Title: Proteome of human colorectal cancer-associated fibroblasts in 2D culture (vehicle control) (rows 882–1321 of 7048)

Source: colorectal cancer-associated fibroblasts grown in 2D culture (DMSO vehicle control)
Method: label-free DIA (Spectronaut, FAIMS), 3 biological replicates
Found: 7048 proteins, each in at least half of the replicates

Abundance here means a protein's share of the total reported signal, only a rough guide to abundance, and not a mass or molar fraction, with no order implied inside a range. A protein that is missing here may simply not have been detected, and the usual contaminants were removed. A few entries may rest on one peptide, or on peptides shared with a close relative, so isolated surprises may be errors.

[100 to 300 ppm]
gene	protein_name
AARS1	Alanine--tRNA ligase, cytoplasmic
ABCC1	Multidrug resistance-associated protein 1
ABHD10	Palmitoyl-protein thioesterase ABHD10, mitochondrial
ABRACL	Costars family protein ABRACL
ACAA1	3-ketoacyl-CoA thiolase, peroxisomal
ACAD9	Complex I assembly factor ACAD9, mitochondrial
ACADM	Medium-chain specific acyl-CoA dehydrogenase, mitochondrial
ACBD3	Golgi resident protein GCP60
ACOT7	Cytosolic acyl coenzyme A thioester hydrolase
ACOT9	Acyl-coenzyme A thioesterase 9, mitochondrial
ACSL3	Fatty acid CoA ligase Acsl3
ADAM10	Disintegrin and metalloproteinase domain-containing protein 10
ADAR	Double-stranded RNA-specific adenosine deaminase
ADSS2	Adenylosuccinate synthetase isozyme 2
AGK	Acylglycerol kinase, mitochondrial
AHCYL1	S-adenosylhomocysteine hydrolase-like protein 1
AHNAK2	Protein AHNAK2
AIDA	Axin interactor, dorsalization-associated protein
AIFM1	Apoptosis-inducing factor 1, mitochondrial
AIMP1	Aminoacyl tRNA synthase complex-interacting multifunctional protein 1
AIP	AH receptor-interacting protein
AK1	Adenylate kinase isoenzyme 1
AKR1B10	Aldo-keto reductase family 1 member B10
ALCAM	CD166 antigen
ALDH6A1	Methylmalonate-semialdehyde/malonate-semialdehyde dehydrogenase [acylating], mitochondrial
AMPD2	AMP deaminase 2
AP1G1	AP-1 complex subunit gamma-1
AP1M1	AP-1 complex subunit mu-1
AP3B1	AP-3 complex subunit beta-1
AP3M1	AP-3 complex subunit mu-1
APEH	Acylamino-acid-releasing enzyme
APPL2	DCC-interacting protein 13-beta
APRT	Adenine phosphoribosyltransferase
ARHGAP17	Rho GTPase-activating protein 17
ARHGEF1	Rho guanine nucleotide exchange factor 1
ARL1	ADP-ribosylation factor-like protein 1
ARL8B	ADP-ribosylation factor-like protein 8B
ARPC5L	Actin-related protein 2/3 complex subunit 5-like protein
ASAP1	Arf-GAP with SH3 domain, ANK repeat and PH domain-containing protein 1
ATOX1	Copper transport protein ATOX1
ATP1B3	Sodium/potassium-transporting ATPase subunit beta-3
ATP5F1D	ATP synthase F(1) complex subunit delta, mitochondrial
ATP5F1E/ATP5F1EP2	ATP synthase F(1) complex subunit epsilon, mitochondrial
ATP5ME	ATP synthase F(0) complex subunit e, mitochondrial
ATP5MK	ATP synthase F(0) complex subunit k, mitochondrial
ATP6V1A	V-type proton ATPase catalytic subunit A
ATP6V1E1	V-type proton ATPase subunit E 1
ATP9B	Probable phospholipid-transporting ATPase IIB
ATXN10	Ataxin-10
BAG2	BAG family molecular chaperone regulator 2
BLVRB	Flavin reductase (NADPH)
BTF3L4	Transcription factor BTF3 homolog 4
BUD31	Protein BUD31 homolog
C11orf54	Ester hydrolase C11orf54
C1QBP	Complement component 1 Q subcomponent-binding protein, mitochondrial
C4A/C4B	Complement C4-A
CACYBP	Calcyclin-binding protein
CAD	Multifunctional protein CAD
CAMK1	Calcium/calmodulin-dependent protein kinase type 1
CAMK2D	Calcium/calmodulin-dependent protein kinase type II subunit delta
CARHSP1	Calcium-regulated heat-stable protein 1
CARM1	Histone-arginine methyltransferase CARM1
CARS1	Cysteine--tRNA ligase, cytoplasmic
CASK	Peripheral plasma membrane protein CASK
CASP1	Caspase-1
CAVIN3	Caveolae-associated protein 3
CCDC6	Coiled-coil domain-containing protein 6
CD151	CD151 antigen
CD47	Leukocyte surface antigen CD47
CD59	CD59 glycoprotein
CD81	CD81 antigen
CDC42BPA	Serine/threonine-protein kinase MRCK alpha
CDIPT	CDP-diacylglycerol--inositol 3-phosphatidyltransferase
CERS2	Ceramide synthase 2
CHCHD3	MICOS complex subunit MIC19
CHD4	Chromodomain-helicase-DNA-binding protein 4
CIRBP	Cold-inducible RNA-binding protein
CLTA	Clathrin light chain A
CNPY2	Protein canopy homolog 2
COL12A1	Collagen alpha-1(XII) chain
COL13A1	Collagen alpha-1(XIII) chain
COL14A1	Collagen alpha-1(XIV) chain
COL1A2	Collagen alpha-2(I) chain
COL6A1	Collagen alpha-1(VI) chain
COL6A2	Collagen alpha-2(VI) chain
COMT	Catechol O-methyltransferase
COPE	Coatomer subunit epsilon
COPS6	COP9 signalosome complex subunit 6
COX6C	Cytochrome c oxidase subunit 6C
CPPED1	Serine/threonine-protein phosphatase CPPED1
CPSF6	Cleavage and polyadenylation specificity factor subunit 6
CPT1A	Carnitine O-palmitoyltransferase 1, liver isoform
CRK	Adapter molecule crk
CRKL	Crk-like protein
CSDE1	Cold shock domain-containing protein E1
CSNK1D	Casein kinase I isoform delta
CTNNBL1	Beta-catenin-like protein 1
CTPS1	CTP synthase 1
DAZAP1	DAZ-associated protein 1
DBI	Acyl-CoA-binding protein
DCTD	Deoxycytidylate deaminase
DCTN1	Dynactin subunit 1
DCTN4	Dynactin subunit 4
DDX19A	ATP-dependent RNA helicase DDX19A
DDX21	Nucleolar RNA helicase 2
DHRS4	Dehydrogenase/reductase SDR family member 4
DHX15	ATP-dependent RNA helicase DHX15
DLAT	Dihydrolipoyllysine-residue acetyltransferase component of pyruvate dehydrogenase complex, mitochondrial
DNAJA1	DnaJ homolog subfamily A member 1
DNAJC13	DnaJ homolog subfamily C member 13
DNM1L	Dynamin-1-like protein
DNPEP	Aspartyl aminopeptidase
DPP3	Dipeptidyl peptidase 3
DPP7	Dipeptidyl peptidase 2
DRG1	Developmentally-regulated GTP-binding protein 1
DTYMK	Thymidylate kinase
DYNC1I2	Cytoplasmic dynein 1 intermediate chain 2
ECI1	Enoyl-CoA delta isomerase 1, mitochondrial
ECI2	Enoyl-CoA delta isomerase 2
EEF1E1	Eukaryotic translation elongation factor 1 epsilon-1
EFHD2	EF-hand domain-containing protein D2
EHD3	EH domain-containing protein 3
EHD4	EH domain-containing protein 4
EIF2AK2	Interferon-induced, double-stranded RNA-activated protein kinase
EIF3I	Eukaryotic translation initiation factor 3 subunit I
EIF3K	Eukaryotic translation initiation factor 3 subunit K
EIF3M	Eukaryotic translation initiation factor 3 subunit M
EIF4A2	Eukaryotic initiation factor 4A-II
EIF4B	Eukaryotic translation initiation factor 4B
EIF4G1	Eukaryotic translation initiation factor 4 gamma 1
EIF4H	Eukaryotic translation initiation factor 4H
ELOB	Elongin-B
EML1	Echinoderm microtubule-associated protein-like 1
EPB41L2	Band 4.1-like protein 2
EPN1	Epsin-1
EPS15L1	Epidermal growth factor receptor substrate 15-like 1
ERAP2	Endoplasmic reticulum aminopeptidase 2
ERO1A	ERO1-like protein alpha
ESYT2	Extended synaptotagmin-2
ETF1	Eukaryotic peptide chain release factor subunit 1
ETHE1	Persulfide dioxygenase ETHE1, mitochondrial
FAF2	FAS-associated factor 2
FAM120A	Constitutive coactivator of PPAR-gamma-like protein 1
FAT3	Protocadherin Fat 3
FDPS	Farnesyl pyrophosphate synthase
FEN1	Flap endonuclease 1
FERMT2	Fermitin family homolog 2
FLOT1	Flotillin-1
FLOT2	Flotillin-2
FMR1	Fragile X messenger ribonucleoprotein 1
FTL	Ferritin light chain
FUBP3	Far upstream element-binding protein 3
FUT8	Alpha-(1,6)-fucosyltransferase
FXR1	RNA-binding protein FXR1
G3BP2	Ras GTPase-activating protein-binding protein 2
GALM	Galactose mutarotase
GAR1	H/ACA ribonucleoprotein complex subunit 1
GBP1	Guanylate-binding protein 1
GCLC	Glutamate--cysteine ligase catalytic subunit
GCN1	Stalled ribosome sensor GCN1
GDI1	Rab GDP dissociation inhibitor alpha
GFUS	GDP-L-fucose synthase
GLA	Alpha-galactosidase A
GLS	Glutaminase kidney isoform, mitochondrial
GMFB	Glia maturation factor beta
GMPS	GMP synthase [glutamine-hydrolyzing]
GNA13	Guanine nucleotide-binding protein subunit alpha-13
GNPDA1	Glucosamine-6-phosphate deaminase 1
GPS1	COP9 signalosome complex subunit 1
GPX1	Glutathione peroxidase 1
GRHPR	Glyoxylate reductase/hydroxypyruvate reductase
GSPT1	Eukaryotic peptide chain release factor GTP-binding subunit ERF3A
H6PD	GDH/6PGL endoplasmic bifunctional protein
HERC4	Probable E3 ubiquitin-protein ligase HERC4
HIBADH	3-hydroxyisobutyrate dehydrogenase, mitochondrial
HLA-C	HLA class I histocompatibility antigen, C alpha chain
HM13	Signal peptide peptidase
HPRT1	Hypoxanthine-guanine phosphoribosyltransferase
HSD17B4	Peroxisomal multifunctional enzyme type 2
HSD17B6	17-beta-hydroxysteroid dehydrogenase type 6
HSDL2	Hydroxysteroid dehydrogenase-like protein 2
HSPB6	Heat shock protein beta-6
HSPH1	Heat shock protein 105 kDa
IARS2	Isoleucine--tRNA ligase, mitochondrial
IDUA	Alpha-L-iduronidase
IFIT1	Antiviral innate immune response effector IFIT1
IFIT2	Interferon-induced protein with tetratricopeptide repeats 2
IKBIP	Inhibitor of nuclear factor kappa-B kinase-interacting protein
IKBKB	Inhibitor of nuclear factor kappa-B kinase subunit beta
IMPA1	Inositol monophosphatase 1
IPO7	Importin-7
ISG15	Ubiquitin-like protein ISG15
ITGA3	Integrin alpha-3
ITGA5	Integrin alpha-5
ITGB3	Integrin beta-3
KLC1	Kinesin light chain 1
KPNA2	Importin subunit alpha-1
KPNA4	Importin subunit alpha-3
KPNA6	Importin subunit alpha-7
LACTB2	Endoribonuclease LACTB2
LANCL1	Glutathione S-transferase LANCL1
LEMD2	LEM domain-containing protein 2
LHFPL6	LHFPL tetraspan subfamily member 6 protein
LIMA1	LIM domain and actin-binding protein 1
LIMS1	LIM and senescent cell antigen-like-containing domain protein 1
LMO7	LIM domain only protein 7
LONP1	Lon protease homolog, mitochondrial
LRRC47	Leucine-rich repeat-containing protein 47
LUC7L2	Putative RNA-binding protein Luc7-like 2
LYPLA1	Acyl-protein thioesterase 1
MAGOH	Protein mago nashi homolog
MAN2B1	Lysosomal alpha-mannosidase
MAP1B	Microtubule-associated protein 1B
MAP2K1	Dual specificity mitogen-activated protein kinase kinase 1
MAP3K2	Mitogen-activated protein kinase kinase kinase 2
MAP4	Microtubule-associated protein 4
MAPRE3	Microtubule-associated protein RP/EB family member 3
MARS1	Methionine--tRNA ligase, cytoplasmic
MATR3	Matrin-3
MCM2	DNA replication licensing factor MCM2
ME1	NADP-dependent malic enzyme
ME2	NAD-dependent malic enzyme, mitochondrial
MLEC	Malectin
MOGS	Mannosyl-oligosaccharide glucosidase
MRPL16	Large ribosomal subunit protein uL16m
MT-ATP6	ATP synthase F(0) complex subunit a
MTCH1	Mitochondrial carrier homolog 1
MTDH	Protein LYRIC
MX2	Interferon-induced GTP-binding protein Mx2
MYO6	Unconventional myosin-VI
NAA15	N-alpha-acetyltransferase 15, NatA auxiliary subunit
NACA	Nascent polypeptide-associated complex subunit alpha, muscle-specific form
NAP1L1	Nucleosome assembly protein 1-like 1
NAP1L4	Nucleosome assembly protein 1-like 4
NAPRT	Nicotinate phosphoribosyltransferase
NAT10	RNA cytidine acetyltransferase
NCK1	SH2/SH3 adapter protein NCK1
NCLN	BOS complex subunit NCLN
NCSTN	Nicastrin
NDRG1	Protein NDRG1
NDUFA2	NADH dehydrogenase [ubiquinone] 1 alpha subcomplex subunit 2
NDUFA9	NADH dehydrogenase [ubiquinone] 1 alpha subcomplex subunit 9, mitochondrial
NDUFB3	NADH dehydrogenase [ubiquinone] 1 beta subcomplex subunit 3
NDUFS3	NADH dehydrogenase [ubiquinone] iron-sulfur protein 3, mitochondrial
NDUFS8	NADH dehydrogenase [ubiquinone] iron-sulfur protein 8, mitochondrial
NEU1	Sialidase-1
NHP2	H/ACA ribonucleoprotein complex subunit 2
NIPSNAP3A	Protein NipSnap homolog 3A
NOP56	Nucleolar protein 56
NOP58	Nucleolar protein 58
NPC1	NPC intracellular cholesterol transporter 1
NPTN	Neuroplastin
NRDC	Nardilysin
NUDCD1	NudC domain-containing protein 1
OAS3	2'-5'-oligoadenylate synthase 3
OCIAD1	OCIA domain-containing protein 1
OGDH	2-oxoglutarate dehydrogenase complex component E1
OSBP	Oxysterol-binding protein 1
OTUB1	Ubiquitin thioesterase OTUB1
P3H1	Prolyl 3-hydroxylase 1
PABPN1	Polyadenylate-binding protein 2
PAFAH1B1	Platelet-activating factor acetylhydrolase IB subunit beta
PAK2	Serine/threonine-protein kinase PAK 2
PALM2AKAP2	PALM2-AKAP2 fusion protein
PARP1	Poly [ADP-ribose] polymerase 1
PCMT1	Protein-L-isoaspartate(D-aspartate) O-methyltransferase
PDHA1	Pyruvate dehydrogenase E1 component subunit alpha, somatic form, mitochondrial
PFN2	Profilin-2
PGM3	Phosphoacetylglucosamine mutase
PGRMC2	Membrane-associated progesterone receptor component 2
PI4KA	Phosphatidylinositol 4-kinase alpha
PICALM	Phosphatidylinositol-binding clathrin assembly protein
PLAT	Tissue-type plasminogen activator
PLCD3	1-phosphatidylinositol 4,5-bisphosphate phosphodiesterase delta-3
PLOD1	Procollagen-lysine,2-oxoglutarate 5-dioxygenase 1
PLOD2	Procollagen-lysine,2-oxoglutarate 5-dioxygenase 2
PLOD3	Multifunctional procollagen lysine hydroxylase and glycosyltransferase LH3
PMM2	Phosphomannomutase 2
POFUT1	GDP-fucose protein O-fucosyltransferase 1
POLR3D	DNA-directed RNA polymerase III subunit RPC4
PPA2	Inorganic pyrophosphatase 2, mitochondrial
PPIF	Peptidyl-prolyl cis-trans isomerase F, mitochondrial
PPIH	Peptidyl-prolyl cis-trans isomerase H
PPM1F	Protein phosphatase 1F
PPP1R18	Phostensin
PPP1R7	Protein phosphatase 1 regulatory subunit 7
PRKAA1	5'-AMP-activated protein kinase catalytic subunit alpha-1
PRKAR2A	cAMP-dependent protein kinase type II-alpha regulatory subunit
PRKAR2B	cAMP-dependent protein kinase type II-beta regulatory subunit
PRKG1	cGMP-dependent protein kinase 1
PRMT5	Protein arginine N-methyltransferase 5
PRPF19	Pre-mRNA-processing factor 19
PRPF6	Pre-mRNA-processing factor 6
PSMA5	Proteasome subunit alpha type-5
PSMB1	Proteasome subunit beta type-1
PSMB3	Proteasome subunit beta type-3
PSMB4	Proteasome subunit beta type-4
PSMB6	Proteasome subunit beta type-6
PSMC6	26S proteasome regulatory subunit 10B
PSMD1	26S proteasome non-ATPase regulatory subunit 1
PSMD11	26S proteasome non-ATPase regulatory subunit 11
PSMD14	26S proteasome non-ATPase regulatory subunit 14
PSMD3	26S proteasome non-ATPase regulatory subunit 3
PSMD4	26S proteasome non-ATPase regulatory subunit 4
PSMD5	26S proteasome non-ATPase regulatory subunit 5
PSMD6	26S proteasome non-ATPase regulatory subunit 6
PSMD7	26S proteasome non-ATPase regulatory subunit 7
PSME3	Proteasome activator complex subunit 3
PSPC1	Paraspeckle component 1
PTGES	Prostaglandin E synthase
PTGIS	Prostacyclin synthase
PTGR1	Prostaglandin reductase 1
PTPA	Serine/threonine-protein phosphatase 2A activator
PTPN11	Tyrosine-protein phosphatase non-receptor type 11
PXN	Paxillin
QARS1	Glutamine--tRNA ligase
QKI	KH domain-containing RNA-binding protein QKI
RAB14	Ras-related protein Rab-14
RAB23	Ras-related protein Rab-23
RAB34	Ras-related protein Rab-34
RAP1GDS1	Rap1 GTPase-GDP dissociation stimulator 1
RAP2B	Ras-related protein Rap-2b
RBM14	RNA-binding protein 14
RBM25	RNA-binding protein 25
RBM8A	RNA-binding protein 8A
RCC1	Regulator of chromosome condensation
RCC2	Protein RCC2
RDH10	Retinol dehydrogenase 10
REEP5	Receptor expression-enhancing protein 5
RIGI	Antiviral innate immune response receptor RIG-I
RMDN1	Regulator of microtubule dynamics protein 1
ROCK2	Rho-associated protein kinase 2
RPL18A	Large ribosomal subunit protein eL20
RPL31	Large ribosomal subunit protein eL31
RPLP2	Large ribosomal subunit protein P2
RPS14	Small ribosomal subunit protein uS11
RPS27	Small ribosomal subunit protein eS27
RPS5	Small ribosomal subunit protein uS7
RRAS	Ras-related protein R-Ras
RRM2B	Ribonucleoside-diphosphate reductase subunit M2 B
SACM1L	Phosphatidylinositol-3-phosphatase SAC1
SAFB	Scaffold attachment factor B1
SAMM50	Sorting and assembly machinery component 50 homolog
SAR1A	Small COPII coat GTPase SAR1A
SARNP	SAP domain-containing ribonucleoprotein
SCCPDH	Saccharopine dehydrogenase-like oxidoreductase
SCPEP1	Retinoid-inducible serine carboxypeptidase
SDHA	Succinate dehydrogenase [ubiquinone] flavoprotein subunit, mitochondrial
SEC23IP	SEC23-interacting protein
SEC61A1	Protein transport protein Sec61 subunit alpha isoform 1
SEC61B	Protein transport protein Sec61 subunit beta
SEPHS1	Selenide, water dikinase 1
SEPTIN8	Septin-8
SERPINB8	Serpin B8
SERPINB9	Serpin B9
SF3A3	Splicing factor 3A subunit 3
SF3B3	Splicing factor 3B subunit 3
SF3B6	Splicing factor 3B subunit 6
SGSH	N-sulphoglucosamine sulphohydrolase
SIAE	Sialate O-acetylesterase
SKP1	S-phase kinase-associated protein 1
SLC16A2	Monocarboxylate transporter 8
SLC1A5	Neutral amino acid transporter B(0)
SLC25A5	ADP/ATP translocase 2
SLC2A1	Solute carrier family 2, facilitated glucose transporter member 1
SLC44A2	Choline transporter-like protein 2
SMARCA1	SWI/SNF-related matrix-associated actin-dependent regulator of chromatin subfamily A member 1
SMS	Spermine synthase
SNRPE	Small nuclear ribonucleoprotein E
SNRPF	Small nuclear ribonucleoprotein F
SNX2	Sorting nexin-2
SP100	Nuclear autoantigen Sp-100
SPATS2L	SPATS2-like protein
SPR	Sepiapterin reductase
SRP54	Signal recognition particle subunit SRP54
SRP68	Signal recognition particle subunit SRP68
SRRT	Serrate RNA effector molecule homolog
SRSF5	Serine/arginine-rich splicing factor 5
SSBP1	Single-stranded DNA-binding protein, mitochondrial
SSH1	Protein phosphatase Slingshot homolog 1
SSRP1	FACT complex subunit SSRP1
STAT2	Signal transducer and activator of transcription 2
STRN4	Striatin-4
STT3B	Dolichyl-diphosphooligosaccharide--protein glycosyltransferase subunit STT3B
SUMO1	Small ubiquitin-related modifier 1
SUN2	SUN domain-containing protein 2
SUPT16H	FACT complex subunit SPT16
SYNE1	Nesprin-1
SYNPO	Synaptopodin
SYNPO2	Synaptopodin-2
TAPBP	Tapasin
TBCB	Tubulin-folding cofactor B
TCEA1	Transcription elongation factor A protein 1
TCERG1	Transcription elongation regulator 1
TERT	Telomerase reverse transcriptase
TFAM	Transcription factor A, mitochondrial
TFG	Protein TFG
THOP1	Thimet oligopeptidase
THYN1	Thymocyte nuclear protein 1
TJP1	Tight junction protein 1
TM9SF2	Transmembrane 9 superfamily member 2
TM9SF3	Transmembrane 9 superfamily member 3
TMED10	Transmembrane emp24 domain-containing protein 10
TMED4	Transmembrane emp24 domain-containing protein 4
TMEM33	Transmembrane protein 33
TMX3	Protein disulfide-isomerase TMX3
TNS3	Tensin-3
TOP1	DNA topoisomerase 1
TOP2A	DNA topoisomerase 2-alpha
TOP2B	DNA topoisomerase 2-beta
TP53I3	Quinone oxidoreductase PIG3
TPP1	Tripeptidyl-peptidase 1
TPR	Nucleoprotein TPR
TRAM1	Translocating chain-associated membrane protein 1
TRAP1	Heat shock protein 75 kDa, mitochondrial
TRIOBP	TRIO and F-actin-binding protein
TSN	Translin
TUBA3C/TUBA3D	Tubulin alpha-3C chain
TWF2	Twinfilin-2
TXLNA	Alpha-taxilin
U2AF1	Splicing factor U2AF 35 kDa subunit
UAP1	UDP-N-acetylhexosamine pyrophosphorylase
UBA6	Ubiquitin-like modifier-activating enzyme 6
UBE2M	NEDD8-conjugating enzyme Ubc12
UBLCP1	Ubiquitin-like domain-containing CTD phosphatase 1
UFL1	E3 UFM1-protein ligase 1
UGGT1	UDP-glucose:glycoprotein glucosyltransferase 1
UGGT2	UDP-glucose:glycoprotein glucosyltransferase 2
UGP2	UTP--glucose-1-phosphate uridylyltransferase
UPF1	Regulator of nonsense transcripts 1
UQCRB	Cytochrome b-c1 complex subunit 7
UQCRFS1	Cytochrome b-c1 complex subunit Rieske, mitochondrial
VPS26A	Vacuolar protein sorting-associated protein 26A
VPS33B	Vacuolar protein sorting-associated protein 33B
VPS4B	Vacuolar protein sorting-associated protein 4B
VTA1	Vacuolar protein sorting-associated protein VTA1 homolog
VWA5A	von Willebrand factor A domain-containing protein 5A
WDR46	WD repeat-containing protein 46
WFS1	Wolframin
ZMPSTE24	CAAX prenyl protease 1 homolog